# hhp2 Casein kinase I homolog hhp2, Schizosaccharomyces pombe

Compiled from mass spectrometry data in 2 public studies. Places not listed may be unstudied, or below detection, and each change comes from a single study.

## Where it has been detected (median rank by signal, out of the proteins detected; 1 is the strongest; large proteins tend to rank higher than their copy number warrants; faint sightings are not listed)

- cultured cells — rank 1500 of 3600 (1 study)

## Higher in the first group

- fission yeast p41-nmt1:slp1 cells grown in EMM; thiamine (5 h, slp1 repression) vs 0 h: 1.6-fold (n=4)
- fission yeast p41-nmt1:slp1 cells grown in EMM; thiamine (6 h, slp1 repression) vs 0 h: 1.9-fold (n=4)